SELENBP1 Selenium binding protein 1 in Oryctolagus cuniculus

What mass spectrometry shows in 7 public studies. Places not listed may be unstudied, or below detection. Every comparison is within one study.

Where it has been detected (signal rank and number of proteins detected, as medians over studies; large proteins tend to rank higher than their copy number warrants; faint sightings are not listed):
- liver: #10 of 800 (3 studies, 10 to 26)
- liver (Oryctolagus cuniculus with Rabbit haemorrhagic disease virus): #17 of 1200 (1 study)
- heart left ventricle: #200 of 4300 (1 study)
- seminal plasma: #250 of 460 (1 study)

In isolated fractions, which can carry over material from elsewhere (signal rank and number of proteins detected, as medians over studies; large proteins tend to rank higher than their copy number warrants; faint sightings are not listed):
- blood serum, depleted of abundant proteins (Oryctolagus cuniculus with Schistosoma japonicum): #84 of 280 (1 study)
- brain, extracellular vesicles: #320 of 1600 (1 study)

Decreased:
- 6 weeks after Schistosoma japonicum infection vs before infection, in serum of New Zealand rabbits depleted of albumin and IgG: 3.5x (n=3, technical repeats)